At5g53895 (Uncharacterized protein) in Arabidopsis thaliana [AT5G53895]

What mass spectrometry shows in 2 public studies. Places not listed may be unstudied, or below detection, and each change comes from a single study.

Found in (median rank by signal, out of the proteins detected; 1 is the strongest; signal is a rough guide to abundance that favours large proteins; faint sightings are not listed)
dry seed  rank 800 of 2800 (1 study)
seed  rank 4400 of 7800 (1 study)

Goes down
dry seeds of Arabidopsis thaliana; YFP-AFP2 overexpression vs Col-0 wild type: 3.5x (n=3)